== Chloride intracellular channel protein 5 (Clic5) in Rattus norvegicus ==

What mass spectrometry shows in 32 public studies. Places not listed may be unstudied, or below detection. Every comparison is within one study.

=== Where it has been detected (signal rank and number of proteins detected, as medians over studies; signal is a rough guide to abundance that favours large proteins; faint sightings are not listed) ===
- lung — rank 130 of 5100 (3 studies, 100 to 160)
- glomerulus — rank 330 of 6200 (1 study)
- bronchoalveolar lavage fluid — rank 320 of 470 (1 study)
- kidney tubules — rank 1200 of 5900 (1 study)
- INS-1E cells — rank 1900 of 10000 (1 study)
- right atrium — rank 1400 of 5700 (1 study)
- bone marrow mesenchymal stromal cells — rank 1600 of 7300 (1 study)
- right ventricle — rank 1400 of 5300 (1 study)
- left atrium — rank 1500 of 5600 (1 study)
- left ventricle — rank 1500 of 5400 (1 study)
- heart ventricle — rank 1100 of 2100 (1 study)
- heart left ventricle — rank 1400 of 3300 (4 studies, 1100 to 2100)
- kidney — rank 1800 of 5100 (5 studies, 1200 to 1900)
- muscle — rank 970 of 1400 (1 study)
- cardiomyocytes — rank 1800 of 4700 (2 studies, 1300 to 2300)
- spleen — rank 1300 of 2600 (1 study)
- skeletal muscle — rank 1500 of 3400 (1 study)
- heart — rank 1800 of 4100 (10 studies, middle half 1300 to 2400)
- atrial cardiomyocytes — rank 2100 of 4400 (1 study)
- neurointermediate lobe of pituitary — rank 3400 of 7300 (2 studies, 2500 to 4200)
- INS-1 cells — rank 3000 of 5000 (1 study)
- testis — rank 3500 of 5600 (1 study)

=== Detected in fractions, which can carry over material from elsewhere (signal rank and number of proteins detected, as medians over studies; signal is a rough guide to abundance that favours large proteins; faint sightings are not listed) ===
- INS-1E cells, nucleus — rank 1300 of 9300 (1 study)
- INS-1E cells, cytoplasm — rank 1400 of 6800 (1 study)
- INS-1E cells, membranes — rank 2500 of 9300 (1 study)

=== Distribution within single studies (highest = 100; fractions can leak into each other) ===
- lung 100, skeletal muscle 5, spleen 5, kidney 5, down to heart 4
- lung 100, skeletal muscle 7, kidney 6, testis 6
- fractions of INS-1E cells: nucleus 100, cytoplasm 74, whole 48, membranes 28

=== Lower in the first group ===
- Tbx18 transduction vs GFP transduction [neonatal rat ventricular myocytes in culture]: 1.6× (n=5)

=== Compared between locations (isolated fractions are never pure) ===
- membrane fraction vs total lysate [Rattus norvegicus INS-1E cells]: 2× lower (n=3)
- nucleus vs total lysate [Rattus norvegicus INS-1E cells]: 2× higher (n=3)
- kidney vs lung [Rattus norvegicus]: 20× lower (n=8, technical repeats)
- tubules vs glomeruli, after ex vivo perifusion [Rattus norvegicus]: 6.1× lower (n=3)
- lung vs kidney [Rattus norvegicus]: 15× higher (n=4)
- skeletal muscle vs liver, both fresh frozen [Rattus norvegicus]: quantified only in muscle frozen (n=4)